Title: Plasmodium falciparum PF3D7_0909400 (Exoribonuclease, putative)

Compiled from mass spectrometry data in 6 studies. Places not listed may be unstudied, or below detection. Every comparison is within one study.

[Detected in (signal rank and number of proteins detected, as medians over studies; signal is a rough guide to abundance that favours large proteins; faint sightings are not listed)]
  asexual blood stage (Plasmodium falciparum with Homo sapiens)	rank 1200 of 5900 (1 study)
  cultured cells (Plasmodium falciparum with Homo sapiens)	rank 1000 of 2500 (1 study)
  cultured cells	rank 1300 of 3800 (2 studies, 910 to 1800)
  gametocytes	rank 1500 of 4300 (1 study)
  stage V gametocytes	rank 1400 of 2300 (1 study)

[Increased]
  GD1 knockout vs wild type, day 3 [Plasmodium falciparum gametocytes in cultured human red blood cells]: 1.6x (n=5)

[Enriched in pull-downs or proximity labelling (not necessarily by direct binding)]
  PhIL1-BirA-GFP with biotin vs wild-type 3D7 with biotin [streptavidin pull-downs from Plasmodium falciparum PfPhIL1-BirA-GFP blood-stage parasites vs streptavidin pull-downs from Plasmodium falciparum 3D7 blood-stage parasites]: 2.1x (n=2)